## Rattus norvegicus Numa1 (Nuclear mitotic apparatus protein 1)

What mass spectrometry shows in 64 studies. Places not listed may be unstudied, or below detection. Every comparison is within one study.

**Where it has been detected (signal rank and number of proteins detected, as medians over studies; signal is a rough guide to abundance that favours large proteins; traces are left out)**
  R28 cells; rank 12 of 4200 (1 study)
  neurointermediate lobe of pituitary; rank 85 of 7400 (2 studies, 67 to 100)
  heart primordium; rank 350 of 7200 (1 study)
  INS-1 cells; rank 350 of 5000 (1 study)
  primitive heart tube; rank 480 of 7100 (1 study)
  cardiomyocyte-neuron co-culture; rank 330 of 2500 (1 study)
  astrocytes; rank 400 of 3700 (1 study)
  heart; rank 480 of 4600 (5 studies, 320 to 2400)
  INS-1E cells; rank 870 of 6300 (2 studies, 360 to 1400)
  ependymal cells; rank 380 of 1100 (1 study)
  left atrium; rank 860 of 5600 (1 study)
  right atrium; rank 870 of 5700 (1 study)
  oligodendrocyte precursor cells; rank 770 of 3400 (1 study)
  left ventricle; rank 1100 of 5400 (1 study)
  cortical neurons; rank 1100 of 4700 (1 study)
  NR8383 cells; rank 1200 of 6000 (1 study)
  cardiomyocytes; rank 1100 of 4700 (2 studies, 590 to 1600)
  right ventricle; rank 1200 of 5300 (1 study)
  lung; rank 1400 of 7600 (2 studies, 1200 to 1700)
  prostate; rank 1100 of 3900 (1 study)
  kidney; rank 1600 of 7300 (3 studies, 1500 to 2100)
  glomerulus; rank 1500 of 6200 (1 study)
  hippocampus; rank 1400 of 5600 (5 studies, 1000 to 2600)
  biotube graft; rank 760 of 1600 (1 study)
  colon; rank 820 of 1800 (1 study)
  heart left ventricle; rank 1100 of 3300 (3 studies, 1100 to 2300)
  spinal cord; rank 1700 of 6700 (2 studies, 1000 to 2400)
  atrial cardiomyocytes; rank 1400 of 4400 (1 study)
  cochlea; rank 990 of 2000 (1 study)
  testis; rank 1700 of 5600 (1 study)
  brain; rank 1800 of 6100 (2 studies, 1700 to 1900)
  thymus; rank 1400 of 3800 (1 study)
  RCS cells; rank 1400 of 3400 (1 study)
  cultured neuronal cells; rank 2000 of 6300 (1 study)
  bone marrow mesenchymal stromal cells; rank 2200 of 7300 (1 study)
  submandibular gland; rank 1800 of 4700 (1 study)
  kidney tubules; rank 2100 of 5900 (1 study)
  skeletal muscle; rank 1600 of 3400 (1 study)
  PC12 cells; rank 1800 of 3700 (2 studies, 870 to 2700)
  trigeminal ganglion; rank 2000 of 4800 (1 study)
  nucleus accumbens; rank 2300 of 5900 (2 studies, 1600 to 3000)
  liver; rank 2000 of 3900 (6 studies, 670 to 3100)
  spermatocytes; rank 2200 of 4300 (1 study)
  medial prefrontal cortex; rank 2200 of 4500 (1 study)
  cerebellum molecular layer; rank 2500 of 5100 (1 study)
  cerebral cortex; rank 2600 of 3900 (1 study)
  Sertoli cells; rank 2800 of 4400 (1 study)
  cerebellar white matter; rank 2900 of 4900 (1 study)
  medial amygdala; rank 2900 of 4500 (1 study)
  frontal cortex; rank 4200 of 6700 (1 study)

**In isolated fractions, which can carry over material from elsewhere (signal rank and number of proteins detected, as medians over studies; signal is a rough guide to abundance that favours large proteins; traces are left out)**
  L6 myoblasts, membranes; rank 19 of 6200 (1 study)
  INS-1E cells, membranes; rank 410 of 9300 (1 study)
  INS-1E cells, nucleus; rank 610 of 9300 (1 study)
  cultured neuronal cells, culture medium; rank 800 of 2900 (1 study)

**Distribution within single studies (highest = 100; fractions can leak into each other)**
  fractions of INS-1E cells: nucleus 100, membranes 95, whole 23, cytoplasm 2

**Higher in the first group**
  right cerebral cortex of adult rats | MCAO with 14 days reperfusion vs sham | 1.5× (n=4)
  primary cells from DMBA-induced mammary tumours of female Wistar rats, expanded in culture | 3D spheroid culture vs 2D monolayer culture | 2.2× (n=5)

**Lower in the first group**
  membrane-enriched fraction of rat L6 myoblast cell line differentiated into myotubes | 3 days of differentiation vs undifferentiated myoblasts | 1.5× (n=3)
  membrane-enriched fraction of rat L6 myoblast cell line differentiated into myotubes | 7-day myotubes vs undifferentiated myoblasts | 1.8× (n=3)
  primary oligodendrocyte precursor cells from neonatal rat cortex, differentiated in culture | 6 days of differentiation vs undifferentiated | 2.1× (n=2)

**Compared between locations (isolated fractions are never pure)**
  femoral bone tissue of rats | defect callus with scaffold vs contralateral bone, diabetic rats, 21 days | 1.3× lower (n=4)
  Rattus norvegicus INS-1E cells | cytoplasm vs total lysate | 15× lower (n=3)
  Rattus norvegicus INS-1E cells | membrane fraction vs total lysate | 3.3× higher (n=3)
  Rattus norvegicus INS-1E cells | nucleus vs total lysate | 4.1× higher (n=3)
  Rattus norvegicus | lung vs kidney | 1.7× higher (n=4)

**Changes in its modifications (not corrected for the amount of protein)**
  S1751 phosphorylation (F1LW91): differentiated rat L6 myotubes | DNP vs untreated | quantified only in DNP (n=4)
  S1751 phosphorylation (F1LW91): differentiated rat L6 myotubes | aripiprazole vs untreated | quantified only in aripiprazole (n=4)
  S1760 phosphorylation (F1LW91): differentiated rat L6 myotubes | DNP vs untreated | 16× higher (n=4)
  S1760 phosphorylation (F1LW91): differentiated rat L6 myotubes | aripiprazole vs untreated | 5.9× higher (n=4)
  S1763 phosphorylation (F1LW91): differentiated rat L6 myotubes | DNP vs untreated | 6.8× higher (n=4)
  S1763 phosphorylation (F1LW91): differentiated rat L6 myotubes | aripiprazole vs untreated | 10× higher (n=4)
  S1763 phosphorylation (F1LW91): differentiated rat L6 myotubes | AICAR and A-769662 vs untreated | 2.1× higher (n=3)
  S1899 phosphorylation (F1LW91): differentiated rat L6 myotubes | DNP vs untreated | 3.3× lower (n=4)
  T1907 phosphorylation (F1LW91): differentiated rat L6 myotubes | hyperosmotic stress vs untreated | 1.9× higher (n=3)